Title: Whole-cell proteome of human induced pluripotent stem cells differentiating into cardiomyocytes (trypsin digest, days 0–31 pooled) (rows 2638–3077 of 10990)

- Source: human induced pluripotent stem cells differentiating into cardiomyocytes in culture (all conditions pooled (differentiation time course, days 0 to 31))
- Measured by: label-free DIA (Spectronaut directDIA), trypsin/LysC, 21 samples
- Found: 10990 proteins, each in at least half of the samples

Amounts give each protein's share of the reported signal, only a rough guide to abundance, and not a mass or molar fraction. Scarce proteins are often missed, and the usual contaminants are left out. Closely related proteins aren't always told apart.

rank	gene	protein name	share (ppm)	seen in
2638	DDX10	Probable ATP-dependent RNA helicase DDX10	57	21/21
2639	PROX1	Prospero homeobox protein 1	57	21/21
2640	KBTBD11	Kelch repeat and BTB domain-containing protein 11	57	21/21
2641	SLC39A7	Zinc transporter SLC39A7	57	21/21
2642	MSTRG.21229.3_20		57	21/21
2643	BNIP3	BCL2/adenovirus E1B 19 kDa protein-interacting protein 3	57	21/21
2644	BCL7A	B-cell CLL/lymphoma 7 protein family member A	57	21/21
2645	NPC1	NPC intracellular cholesterol transporter 1	57	21/21
2646	POLR2J	DNA-directed RNA polymerase II subunit RPB11-a	57	21/21
2647	ACTN3	Alpha-actinin-3	57	21/21
2648	PITPNA	Phosphatidylinositol transfer protein alpha isoform	57	21/21
2649	IRF2BP2	Interferon regulatory factor 2-binding protein 2	57	21/21
2650	NUDCD2	NudC domain-containing protein 2	57	21/21
2651	UBE4A	Ubiquitin conjugation factor E4 A	57	21/21
2652	SDAD1	Protein SDA1 homolog	57	21/21
2653	RAP2B	Ras-related protein Rap-2b	57	21/21
2654	XPOT	Exportin-T	57	21/21
2655	UBE2G1	Ubiquitin-conjugating enzyme E2 G1	57	21/21
2656	SPIN1	Spindlin-1	57	21/21
2657	RAB4B	Ras-related protein Rab-4B	57	21/21
2658	IFT27	Intraflagellar transport protein 27 homolog	57	21/21
2659	EIF2AK3	Eukaryotic translation initiation factor 2-alpha kinase 3	57	21/21
2660	P4HA2	Prolyl 4-hydroxylase subunit alpha-2	57	21/21
2661	TOR1AIP2	Torsin-1A-interacting protein 2	57	21/21
2662	ARHGEF7	Rho guanine nucleotide exchange factor 7	57	21/21
2663	AIDA	Axin interactor, dorsalization-associated protein	57	21/21
2664	VPS16	Vacuolar protein sorting-associated protein 16 homolog	57	21/21
2665	SDF2L1	Stromal cell-derived factor 2-like protein 1	57	21/21
2666	CLASP1	CLIP-associating protein 1	56	21/21
2667	NSA2	Ribosome biogenesis protein NSA2 homolog	56	21/21
2668	SUPT4H1	Transcription elongation factor SPT4	56	21/21
2669	NAE1	NEDD8-activating enzyme E1 regulatory subunit	56	21/21
2670	BCAT2	Branched-chain-amino-acid aminotransferase, mitochondrial	56	21/21
2671	PPP3R1	Calcineurin subunit B type 1	56	21/21
2672	TFG	Protein TFG	56	21/21
2673	CWC27	Spliceosome-associated protein CWC27 homolog	56	21/21
2674	DUSP6	Dual specificity protein phosphatase 6	56	21/21
2675	ODR4	Protein odr-4 homolog	56	21/21
2676	GPKOW	G-patch domain and KOW motifs-containing protein	56	21/21
2677	ZNF532	Zinc finger protein 532	56	21/21
2678	S100A11	Protein S100-A11	56	21/21
2679	CREB1	cAMP responsive element binding protein 1	56	21/21
2680	FXN	Frataxin, mitochondrial	56	21/21
2681	CHMP2A	Charged multivesicular body protein 2a	56	21/21
2682	AP3M1	AP-3 complex subunit mu-1	56	21/21
2683	WDR75	WD repeat-containing protein 75	56	21/21
2684	SNX6	Sorting nexin-6	56	21/21
2685	TRIAP1	TP53-regulated inhibitor of apoptosis 1	56	21/21
2686	GYG1	Glycogenin-1	56	21/21
2687	DFFA	DNA fragmentation factor subunit alpha	56	21/21
2688	HIVEP1	Zinc finger protein 40	56	21/21
2689	GALE	UDP-glucose 4-epimerase	56	21/21
2690	ILKAP	Integrin-linked kinase-associated serine/threonine phosphatase 2C	56	21/21
2691	CTSL	Procathepsin L	56	21/21
2692	TRUB1	Pseudouridylate synthase TRUB1	55	21/21
2693	MAD2L1	Mitotic spindle assembly checkpoint protein MAD2A	55	21/21
2694	SMC4	Structural maintenance of chromosomes protein 4	55	21/21
2695	SH3PXD2A	SH3 and PX domain-containing protein 2A	55	21/21
2696	CNTFR	Ciliary neurotrophic factor receptor subunit alpha	55	21/21
2697	AGFG1	Arf-GAP domain and FG repeat-containing protein 1	55	21/21
2698	MYH4	Myosin-4	55	21/21
2699	RHEB	GTP-binding protein Rheb	55	21/21
2700	COQ8A	Atypical kinase COQ8A, mitochondrial	55	21/21
2701	MAP2K1	Dual specificity mitogen-activated protein kinase kinase 1	55	21/21
2702	ABCC1	Multidrug resistance-associated protein 1	55	21/21
2703	HSPG2	Basement membrane-specific heparan sulfate proteoglycan core protein	55	21/21
2704	GNL2	Nucleolar GTP-binding protein 2	55	21/21
2705	CARS2	Probable cysteine--tRNA ligase, mitochondrial	55	21/21
2706	TACO1	Translational activator of cytochrome c oxidase 1	55	21/21
2707	ZNF48	Zinc finger protein 48	55	21/21
2708	IER3IP1	Immediate early response 3-interacting protein 1	55	21/21
2709	BIRC2	RING-type E3 ubiquitin transferase	55	21/21
2710	MT-ND1	NADH-ubiquinone oxidoreductase chain 1	55	21/21
2711	EP300	Histone acetyltransferase p300	55	21/21
2712	USP48	Ubiquitin carboxyl-terminal hydrolase 48	55	21/21
2713	PIK3C3	Phosphatidylinositol 3-kinase catalytic subunit type 3	55	21/21
2714	ZNF687	Zinc finger protein 687	55	21/21
2715	PHF14	PHD finger protein 14	55	21/21
2716	ORC2	Origin recognition complex subunit 2	55	21/21
2717	SUDS3	Sin3 histone deacetylase corepressor complex component SDS3	55	21/21
2718	FXR2	FMR1 autosomal homolog 2	55	21/21
2719	UBQLN2	Ubiquilin-2	55	21/21
2720	PHF23	PHD finger protein 23	55	21/21
2721	CHCHD6	MICOS complex subunit MIC25	55	21/21
2722	NAPG	Gamma-soluble NSF attachment protein	55	21/21
2723	MSTRG.20248.20_2		54	21/21
2724	NUFIP2	FMR1-interacting protein NUFIP2	54	21/21
2725	ESF1	ESF1 homolog	54	21/21
2726	LSR	Lipolysis-stimulated lipoprotein receptor	54	21/21
2727	ROR2	Tyrosine-protein kinase transmembrane receptor ROR2	54	21/21
2728	ITM2C	Integral membrane protein 2C	54	21/21
2729	P3H2	Prolyl 3-hydroxylase 2	54	21/21
2730	ATOX1	Copper transport protein ATOX1	54	21/21
2731	TAX1BP3	Tax1-binding protein 3	54	21/21
2732	AIF1L	Allograft inflammatory factor 1-like	54	21/21
2733	HYPK	Huntingtin-interacting protein K	54	21/21
2734	VKORC1L1	vitamin-K-epoxide reductase (warfarin-sensitive)	54	21/21
2735	AGAP3	Arf-GAP with GTPase, ANK repeat and PH domain-containing protein 3	54	21/21
2736	VCAN	Versican core protein	54	21/21
2737	CHCHD5	Coiled-coil-helix-coiled-coil-helix domain-containing protein 5	54	21/21
2738	C9JWU6	Melanopsin	54	14/21
2739	LARS2	Leucine--tRNA ligase, mitochondrial	54	21/21
2740	NFXL1	NF-X1-type zinc finger protein NFXL1	54	21/21
2741	MCU	Calcium uniporter protein, mitochondrial	54	21/21
2742	NAA10	N-alpha-acetyltransferase 10	54	21/21
2743	SCAF11	Protein SCAF11	54	21/21
2744	RAMAC	RNA guanine-N7 methyltransferase activating subunit	54	21/21
2745	TMEM87A	Transmembrane protein 87A	54	21/21
2746	SP3	Transcription factor Sp3	54	21/21
2747	UBXN1	UBX domain-containing protein 1	54	21/21
2748	NIT1	Deaminated glutathione amidase	54	21/21
2749	RPS4Y1	Small ribosomal subunit protein eS4, Y isoform 1	54	21/21
2750	ABCB7	Iron-sulfur clusters transporter ABCB7, mitochondrial	54	21/21
2751	ADPRS	ADP-ribosylhydrolase ARH3	54	21/21
2752	JAM3	Junctional adhesion molecule C	54	21/21
2753	MCFD2	Multiple coagulation factor deficiency protein 2	54	21/21
2754	EPB41L5	Band 4.1-like protein 5	54	21/21
2755	EPHA7	Ephrin type-A receptor 7	54	21/21
2756	ECE1	Endothelin-converting enzyme 1	54	21/21
2757	ATP6AP1	V-type proton ATPase subunit S1	54	21/21
2758	ARMCX1	Armadillo repeat-containing X-linked protein 1	53	21/21
2759	KIAA2013	Uncharacterized protein KIAA2013	53	21/21
2760	CECR2	Chromatin remodeling regulator CECR2	53	21/21
2761	CGN	Cingulin	53	21/21
2762	PHF8	Histone lysine demethylase PHF8	53	21/21
2763	DSC2	Desmocollin-2	53	21/21
2764	TFIP11	Tuftelin-interacting protein 11	53	21/21
2765	MYO18A	Unconventional myosin-XVIIIa	53	21/21
2766	GPS1	COP9 signalosome complex subunit 1	53	21/21
2767	RAB23	Ras-related protein Rab-23	53	21/21
2768	SCAF1	Splicing factor, arginine/serine-rich 19	53	21/21
2769	STX16-NPEPL1	Syntaxin-16	53	21/21
2770	SPINT1	Kunitz-type protease inhibitor 1	53	21/21
2771	SPG7	Mitochondrial inner membrane m-AAA protease component paraplegin	53	21/21
2772	GBF1	Golgi-specific brefeldin A-resistance guanine nucleotide exchange factor 1	53	21/21
2773	CCDC141	Coiled-coil domain-containing protein 141	53	17/21
2774	GFUS	GDP-L-fucose synthase	53	21/21
2775	SEC62	Translocation protein SEC62	53	21/21
2776	COIL	Coilin	53	21/21
2777	KLC2	Kinesin light chain 2	53	21/21
2778	DNAJC19	Mitochondrial import inner membrane translocase subunit TIM14	53	21/21
2779	RACGAP1	Rac GTPase-activating protein 1	53	21/21
2780	SALL3	Sal-like protein 3	53	21/21
2781	WDFY1	WD repeat and FYVE domain-containing protein 1	53	21/21
2782	SORD	Sorbitol dehydrogenase	53	21/21
2783	EXTL2	Exostosin-like 2	53	21/21
2784	GOLGA7	Golgin subfamily A member 7	53	21/21
2785	PLAA	Phospholipase A-2-activating protein	53	21/21
2786	VPS45	Vacuolar protein sorting-associated protein 45	53	21/21
2787	QTRT1	Queuine tRNA-ribosyltransferase catalytic subunit 1	53	21/21
2788	ARL2	ADP-ribosylation factor-like protein 2	53	21/21
2789	PITHD1	PITH domain-containing protein 1	52	21/21
2790	MTARC2	Mitochondrial amidoxime reducing component 2	52	21/21
2791	ZNF787	Zinc finger protein 787	52	21/21
2792	URB2	Unhealthy ribosome biogenesis protein 2 homolog	52	21/21
2793	TSTD1	Thiosulfate:glutathione sulfurtransferase	52	21/21
2794	ZC3H13	Zinc finger CCCH-type containing 13	52	21/21
2795	NCBP2	Nuclear cap-binding protein subunit 2	52	21/21
2796	NCAPG	Condensin complex subunit 3	52	21/21
2797	CAPG	Macrophage-capping protein	52	21/21
2798	MIA2	Melanoma inhibitory activity protein 2	52	21/21
2799	GPT2	Alanine aminotransferase 2	52	21/21
2800	ABI2	Abl interactor 2	52	21/21
2801	MPRIP	Myosin phosphatase Rho-interacting protein	52	21/21
2802	PCDH19	Protocadherin-19	52	15/21
2803	ELP1	Elongator complex protein 1	52	21/21
2804	ACOT8	Acyl-coenzyme A thioesterase 8	52	21/21
2805	SLC31A1	High affinity copper uptake protein 1	52	21/21
2806	DDX41	Probable ATP-dependent RNA helicase DDX41	52	21/21
2807	FASTKD2	FAST kinase domain-containing protein 2, mitochondrial	52	21/21
2808	ATP6V1G2	V-type proton ATPase subunit G 2	52	21/21
2809	MRPL48	Large ribosomal subunit protein mL48	52	21/21
2810	MTOR	Serine/threonine-protein kinase mTOR	52	21/21
2811	FCF1	rRNA-processing protein FCF1 homolog	52	21/21
2812	PMM2	Phosphomannomutase 2	52	21/21
2813	BAZ2A	Bromodomain adjacent to zinc finger domain protein 2A	52	21/21
2814	DNAJC9	DnaJ homolog subfamily C member 9	52	21/21
2815	ADGRL2	Adhesion G protein-coupled receptor L2	51	21/21
2816	OSBP	Oxysterol-binding protein 1	51	21/21
2817	HARS2	Histidine--tRNA ligase, mitochondrial	51	21/21
2818	EFL1	Elongation factor-like GTPase 1	51	21/21
2819	SRBD1	S1 RNA-binding domain-containing protein 1	51	21/21
2820	KIDINS220	Kinase D-interacting substrate of 220 kDa	51	21/21
2821	ALG8	Dolichyl pyrophosphate Glc1Man9GlcNAc2 alpha-1,3-glucosyltransferase	51	21/21
2822	LYPLAL1	Lysophospholipase-like protein 1	51	21/21
2823	NEK9	Serine/threonine-protein kinase Nek9	51	21/21
2824	PTRH2	Peptidyl-tRNA hydrolase 2, mitochondrial	51	21/21
2825	THOC3	THO complex subunit 3	51	21/21
2826	DIMT1	Dimethyladenosine transferase	51	21/21
2827	ARL4D	ADP-ribosylation factor-like protein 4D	51	17/21
2828	TUBGCP2	Gamma-tubulin complex component 2	51	21/21
2829	BDH1	D-beta-hydroxybutyrate dehydrogenase, mitochondrial	51	21/21
2830	NUCKS1	Nuclear ubiquitous casein and cyclin-dependent kinase substrate 1	51	21/21
2831	SNX12	Sorting nexin-12	51	21/21
2832	UBE3A	Ubiquitin-protein ligase E3A	51	21/21
2833	CNOT3	CCR4-NOT transcription complex subunit 3	51	21/21
2834	NUMB	Protein numb homolog	51	21/21
2835	TMEM192	Transmembrane protein 192	51	21/21
2836	CALB2	Calretinin	51	21/21
2837	CAST	Calpastatin	51	21/21
2838	MAPK14	Mitogen-activated protein kinase 14	51	21/21
2839	ENST00000439838_22	CRAL-TRIO domain-containing protein	51	21/21
2840	YTHDF3	YTH domain-containing family protein 3	51	21/21
2841	FADS1	Acyl-CoA (8-3)-desaturase	51	21/21
2842	RBM27	RNA-binding protein 27	51	21/21
2843	PPIL4	Peptidyl-prolyl cis-trans isomerase-like 4	51	21/21
2844	SHPK	Sedoheptulokinase	51	21/21
2845	AURKB	Aurora kinase B	51	21/21
2846	GSPT2	Eukaryotic peptide chain release factor GTP-binding subunit ERF3B	51	21/21
2847	UTP6	U3 small nucleolar RNA-associated protein 6 homolog	51	21/21
2848	NFYB	Nuclear transcription factor Y subunit beta	51	21/21
2849	ZNF107	Zinc finger protein 107	51	21/21
2850	GNPNAT1	Glucosamine 6-phosphate N-acetyltransferase	51	21/21
2851	ACTC1	Actin alpha cardiac muscle 1	51	21/21
2852	NAA25	N-alpha-acetyltransferase 25, NatB auxiliary subunit	51	21/21
2853	RBBP6	E3 ubiquitin-protein ligase RBBP6	51	21/21
2854	OBSL1	Obscurin-like protein 1	51	21/21
2855	DCPS	m7GpppX diphosphatase	51	21/21
2856	ARHGEF1	Rho guanine nucleotide exchange factor 1	51	21/21
2857	TRIM25	E3 ubiquitin/ISG15 ligase TRIM25	51	21/21
2858	REXO2	Oligoribonuclease, mitochondrial	50	21/21
2859	EIF1AX	Eukaryotic translation initiation factor 4C	50	21/21
2860	RDH13	Retinol dehydrogenase 13	50	21/21
2861	PCYT1A	Choline-phosphate cytidylyltransferase A	50	21/21
2862	GOSR2	Golgi SNAP receptor complex member 2	50	21/21
2863	OCLN	Occludin	50	21/21
2864	NLRX1	NLR family member X1	50	21/21
2865	SCUBE3	Signal peptide, CUB and EGF-like domain-containing protein 3	50	21/21
2866	PRRC1	Protein PRRC1	50	21/21
2867	ARAP1	Arf-GAP with Rho-GAP domain, ANK repeat and PH domain-containing protein 1	50	21/21
2868	NME4	Nucleoside diphosphate kinase, mitochondrial	50	21/21
2869	RASA3	Ras GTPase-activating protein 3	50	21/21
2870	RHOC	Ras homolog family member C	50	21/21
2871	CUL1	Cullin-1	50	21/21
2872	WDR3	WD repeat-containing protein 3	50	21/21
2873	RALB	small monomeric GTPase	50	21/21
2874	POGLUT2	Protein O-glucosyltransferase 2	50	21/21
2875	RIC8A	Chaperone Ric-8A	50	21/21
2876	CSK	Tyrosine-protein kinase CSK	50	21/21
2877	FTO	Alpha-ketoglutarate-dependent dioxygenase FTO	50	21/21
2878	MRPL57	Large ribosomal subunit protein mL63	50	21/21
2879	TRRAP	Transformation/transcription domain associated protein	50	21/21
2880	EMC4	ER membrane protein complex subunit 4	50	21/21
2881	RAB9A	Ras-related protein Rab-9A	50	21/21
2882	MAP3K20	Mitogen-activated protein kinase kinase kinase 20	50	21/21
2883	KIF2C	Kinesin-like protein KIF2C	50	21/21
2884	EXOC3	Exocyst complex component 3	50	21/21
2885	PTK2	Focal adhesion kinase 1	50	21/21
2886	SMPDL3B	Acid sphingomyelinase-like phosphodiesterase 3b	50	21/21
2887	SRC	Proto-oncogene tyrosine-protein kinase Src	50	21/21
2888	RAC3	Rac family small GTPase 3	50	21/21
2889	SC5D	Lathosterol oxidase	50	21/21
2890	SEC24B	Protein transport protein Sec24B	50	21/21
2891	AP1M1	AP-1 complex subunit mu-1	50	21/21
2892	SH3GLB1	Endophilin-B1	50	21/21
2893	AKAP1	A-kinase anchor protein 1, mitochondrial	50	21/21
2894	ENO3	Beta-enolase	50	21/21
2895	ENST00000389156_5		50	21/21
2896	NBN	Nibrin	50	21/21
2897	AKAP17A	A-kinase anchor protein 17A	50	21/21
2898	RSRC2	Arginine/serine-rich coiled-coil protein 2	50	21/21
2899	SDC4	Syndecan-4	49	21/21
2900	PRKCI	Protein kinase C iota type	49	21/21
2901	COQ5	2-methoxy-6-polyprenyl-1,4-benzoquinol methylase, mitochondrial	49	21/21
2902	CUL4B	Cullin-4B	49	21/21
2903	PEX19	Peroxisomal biogenesis factor 19	49	21/21
2904	KIF22	Kinesin-like protein KIF22	49	21/21
2905	DLG3	Disks large homolog 3	49	21/21
2906	UQCR10	Cytochrome b-c1 complex subunit 9	49	21/21
2907	HDHD3	Haloacid dehalogenase-like hydrolase domain-containing protein 3	49	21/21
2908	XPO7	Exportin-7	49	21/21
2909	SLC12A7	Solute carrier family 12 member 7	49	21/21
2910	ATRX	Transcriptional regulator ATRX	49	21/21
2911	ELAVL2	ELAV-like protein	49	21/21
2912	MSTRG.20423.1_2		49	21/21
2913	NT5C	5'(3')-deoxyribonucleotidase, cytosolic type	49	21/21
2914	FASTKD5	FAST kinase domain-containing protein 5, mitochondrial	49	21/21
2915	MRPS11	Small ribosomal subunit protein uS11m	49	21/21
2916	SQSTM1	Sequestosome-1	49	21/21
2917	LRRC14	Leucine-rich repeat-containing protein 14	49	21/21
2918	PUS7	Pseudouridylate synthase 7 homolog	49	21/21
2919	WAPL	Wings apart-like protein homolog	49	21/21
2920	MRPL40	Large ribosomal subunit protein mL40	49	21/21
2921	ANKFY1	Rabankyrin-5	49	21/21
2922	SPTLC2	Serine palmitoyltransferase 2	49	21/21
2923	DDX20	Probable ATP-dependent RNA helicase DDX20	49	21/21
2924	TRMT1L	tRNA (guanine(27)-N(2))-dimethyltransferase	49	21/21
2925	NVL	Nuclear valosin-containing protein-like	49	21/21
2926	BDH2	Dehydrogenase/reductase SDR family member 6	49	21/21
2927	BABAM2	BRISC and BRCA1-A complex member 2	49	21/21
2928	RAD23A	UV excision repair protein RAD23 homolog A	49	21/21
2929	PAK1IP1	p21-activated protein kinase-interacting protein 1	49	21/21
2930	SYNPO2	Synaptopodin-2	49	18/21
2931	ENST00000225614_17		49	21/21
2932	RNF114	E3 ubiquitin-protein ligase RNF114	49	21/21
2933	PPOX	Protoporphyrinogen oxidase	49	21/21
2934	BRD7	Bromodomain containing 7	49	21/21
2935	GMPPA	Mannose-1-phosphate guanylyltransferase regulatory subunit alpha	49	21/21
2936	ATP6V0A2	V-type proton ATPase 116 kDa subunit a 2	49	21/21
2937	LLGL2	LLGL scribble cell polarity complex component 2	49	21/21
2938	KIF23	Kinesin-like protein	49	21/21
2939	TMEM209	Transmembrane protein 209	49	21/21
2940	MSTRG.31926.2_8		49	21/21
2941	MSRB2	Methionine-R-sulfoxide reductase B2, mitochondrial	49	21/21
2942	PI4K2A	Phosphatidylinositol 4-kinase type 2-alpha	48	21/21
2943	MPZL1	Myelin protein zero-like protein 1	48	21/21
2944	PYGL	Glycogen phosphorylase, liver form	48	21/21
2945	LAMTOR4	Ragulator complex protein LAMTOR4	48	21/21
2946	BRD1	Bromodomain-containing protein 1	48	21/21
2947	EXOC7	Exocyst complex component 7	48	21/21
2948	GAPVD1	GTPase-activating protein and VPS9 domain-containing protein 1	48	21/21
2949	DENND2A	DENN domain-containing protein 2A	48	21/21
2950	PLK1	Serine/threonine-protein kinase PLK1	48	21/21
2951	HEBP2	Heme-binding protein 2	48	21/21
2952	PTPN13	Tyrosine-protein phosphatase non-receptor type 13	48	21/21
2953	ARL6IP1	ADP-ribosylation factor-like protein 6-interacting protein 1	48	21/21
2954	CPXM1	Probable carboxypeptidase X1	48	21/21
2955	POLR2E	DNA-directed RNA polymerases I, II, and III subunit RPABC1	48	21/21
2956	ALG2	Alpha-1,3/1,6-mannosyltransferase ALG2	48	21/21
2957	CLTB	Clathrin light chain B	48	21/21
2958	GRAMD1A	Protein Aster-A	48	21/21
2959	CWF19L1	CWF19-like protein 1	48	21/21
2960	AP2S1	AP-2 complex subunit sigma	48	21/21
2961	ADK	Adenosine kinase	48	21/21
2962	MEAF6	Chromatin modification-related protein MEAF6	48	21/21
2963	ACOX1	Peroxisomal acyl-coenzyme A oxidase 1	48	21/21
2964	MAD2L2	Mitotic spindle assembly checkpoint protein MAD2B	48	21/21
2965	ARSB	Arylsulfatase B	48	21/21
2966	PCID2	PCI domain-containing protein 2	48	21/21
2967	POLR2L	DNA-directed RNA polymerases I, II, and III subunit RPABC5	48	21/21
2968	NTMT1	N-terminal Xaa-Pro-Lys N-methyltransferase 1	48	21/21
2969	PIP4K2C	Phosphatidylinositol 5-phosphate 4-kinase type-2 gamma	48	21/21
2970	TMEM106B	Transmembrane protein 106B	48	21/21
2971	GPC1	Glypican-1	48	21/21
2972	CDCA7L	Cell division cycle-associated 7-like protein	48	21/21
2973	BPTF	Bromodomain PHD finger transcription factor	48	21/21
2974	AK1	Adenylate kinase isoenzyme 1	48	21/21
2975	SERINC5	Serine incorporator 5	48	21/21
2976	SCAF8	SR-related and CTD-associated factor 8	48	21/21
2977	GDPD1	Lysophospholipase D GDPD1	48	21/21
2978	ENST00000439211_5		48	21/21
2979	VLDLR	Very low-density lipoprotein receptor	48	21/21
2980	CNOT10	CCR4-NOT transcription complex subunit 10	48	21/21
2981	CDS2	Phosphatidate cytidylyltransferase 2	48	21/21
2982	RNF40	E3 ubiquitin-protein ligase BRE1B	48	21/21
2983	PTGR1	Prostaglandin reductase 1	48	21/21
2984	COL6A2	Collagen alpha-2(VI) chain	47	21/21
2985	LARP4	La-related protein 4	47	21/21
2986	ANAPC7	Anaphase-promoting complex subunit 7	47	21/21
2987	DNAJC13	DnaJ homolog subfamily C member 13	47	21/21
2988	CTPS2	CTP synthase 2	47	21/21
2989	PLGRKT	Plasminogen receptor (KT)	47	21/21
2990	RCOR1	REST corepressor 1	47	21/21
2991	GIPC1	PDZ domain-containing protein GIPC1	47	21/21
2992	THOC6	THO complex subunit 6	47	21/21
2993	ATP5IF1	ATPase inhibitor, mitochondrial	47	21/21
2994	STX6	Syntaxin-6	47	21/21
2995	INTS1	Integrator complex subunit 1	47	21/21
2996	NT5DC1	5'-nucleotidase domain-containing protein 1	47	21/21
2997	ARFGEF1	Brefeldin A-inhibited guanine nucleotide-exchange protein 1	47	21/21
2998	TMEM30A	Cell cycle control protein 50A	47	21/21
2999	MTX3	Metaxin-3	47	21/21
3000	EARS2	Nondiscriminating glutamyl-tRNA synthetase EARS2, mitochondrial	47	21/21
3001	DNPH1	5-hydroxymethyl-dUMP N-hydrolase	47	21/21
3002	PEA15	Astrocytic phosphoprotein PEA-15	47	21/21
3003	WDR74	WD repeat-containing protein 74	47	21/21
3004	WDR46	WD repeat-containing protein 46	47	21/21
3005	COPS7B	COP9 signalosome complex subunit 7b	47	21/21
3006	GINS2	DNA replication complex GINS protein PSF2	47	21/21
3007	TOMM7	Mitochondrial import receptor subunit TOM7 homolog	47	21/21
3008	MAN2A1	Alpha-mannosidase 2	47	21/21
3009	GOLPH3	Golgi phosphoprotein 3	47	21/21
3010	SMARCAD1	SWI/SNF-related matrix-associated actin-dependent regulator of chromatin subfamily A containing DEAD/H box 1	47	21/21
3011	RAI14	Ankycorbin	47	21/21
3012	PRORP	Mitochondrial ribonuclease P catalytic subunit	47	21/21
3013	ARGLU1	Arginine and glutamate-rich protein 1	47	21/21
3014	POLR2G	DNA-directed RNA polymerase II subunit RPB7	47	21/21
3015	THUMPD1	THUMP domain-containing protein 1	47	21/21
3016	MECR	Enoyl-[acyl-carrier-protein] reductase, mitochondrial	47	21/21
3017	MFSD10	Major facilitator superfamily domain-containing protein 10	47	21/21
3018	HDDC2	5'-deoxynucleotidase HDDC2	47	21/21
3019	LDB2	LIM domain-binding protein 2	46	21/21
3020	CFAP20	Cilia- and flagella-associated protein 20	46	21/21
3021	NFYC	Nuclear transcription factor Y subunit gamma	46	21/21
3022	UBE2Z	Ubiquitin-conjugating enzyme E2 Z	46	21/21
3023	EED	Polycomb protein EED	46	21/21
3024	ARMCX2	Armadillo repeat-containing X-linked protein 2	46	21/21
3025	VAMP3	Vesicle-associated membrane protein 3	46	21/21
3026	ABLIM1	Actin-binding LIM protein 1	46	21/21
3027	NEU1	Sialidase-1	46	21/21
3028	RRP8	Ribosomal RNA-processing protein 8	46	21/21
3029	MPHOSPH6	M-phase phosphoprotein 6	46	21/21
3030	CCDC86	Coiled-coil domain-containing protein 86	46	21/21
3031	OS9	Protein OS-9	46	21/21
3032	TSG101	Tumor susceptibility gene 101 protein	46	21/21
3033	MFN2	Mitofusin-2	46	21/21
3034	NUBP2	Cytosolic Fe-S cluster assembly factor NUBP2	46	21/21
3035	HPF1	Histone PARylation factor 1	46	21/21
3036	CMSS1	Protein CMSS1	46	21/21
3037	NLGN4X	Neuroligin-4, X-linked	46	21/21
3038	TMX4	Thioredoxin-related transmembrane protein 4	46	21/21
3039	SEC61A2	Protein transport protein Sec61 subunit alpha isoform 2	46	21/21
3040	TTC19	Tetratricopeptide repeat protein 19, mitochondrial	46	21/21
3041	ARMT1	Damage-control phosphatase ARMT1	46	21/21
3042	STXBP2	Syntaxin-binding protein 2	46	21/21
3043	SKIC3	Superkiller complex protein 3	46	21/21
3044	SFT2D3	Vesicle transport protein SFT2C	46	21/21
3045	EMC10	ER membrane protein complex subunit 10	46	21/21
3046	PPP2R1B	Serine/threonine-protein phosphatase 2A 65 kDa regulatory subunit A beta isoform	46	21/21
3047	BCL7C	B-cell CLL/lymphoma 7 protein family member C	46	21/21
3048	DNAJC2	DnaJ homolog subfamily C member 2	46	21/21
3049	NUDT9	ADP-ribose pyrophosphatase, mitochondrial	46	21/21
3050	XPNPEP1	Xaa-Pro aminopeptidase 1	46	21/21
3051	MCCC1	Methylcrotonoyl-CoA carboxylase subunit alpha, mitochondrial	46	21/21
3052	CUL4A	Cullin-4A	46	21/21
3053	ENPP1	Ectonucleotide pyrophosphatase/phosphodiesterase family member 1	46	21/21
3054	TBCE	Tubulin-specific chaperone E	46	21/21
3055	KIFC1	Kinesin-like protein KIFC1	46	21/21
3056	WDR82	WD repeat-containing protein 82	46	21/21
3057	ALG5	Dolichyl-phosphate beta-glucosyltransferase	46	21/21
3058	SALL4	Sal-like protein 4	46	21/21
3059	MMAB	Corrinoid adenosyltransferase MMAB	46	21/21
3060	KDM5B	Lysine-specific demethylase 5B	46	21/21
3061	POLR1E	DNA-directed RNA polymerase I subunit RPA49	45	21/21
3062	RMDN3	Regulator of microtubule dynamics protein 3	45	21/21
3063	HMG20A	High mobility group protein 20A	45	21/21
3064	MICOS13	MICOS complex subunit MIC13	45	21/21
3065	SLC5A6	Sodium-dependent multivitamin transporter	45	21/21
3066	METTL1	tRNA (guanine-N(7)-)-methyltransferase	45	21/21
3067	POLB	DNA polymerase beta	45	21/21
3068	GNL1	Guanine nucleotide-binding protein-like 1	45	21/21
3069	CRIP2	Cysteine-rich protein 2	45	21/21
3070	ENST00000413566_14		45	21/21
3071	RP2	Protein XRP2	45	21/21
3072	TXLNA	Alpha-taxilin	45	21/21
3073	SAMHD1	Deoxynucleoside triphosphate triphosphohydrolase SAMHD1	45	21/21
3074	MSTRG.31585.1_7		45	21/21
3075	PPT2	Lysosomal thioesterase PPT2	45	21/21
3076	CCNY	Cyclin-Y	45	21/21
3077	PATZ1	POZ-, AT hook-, and zinc finger-containing protein 1	45	21/21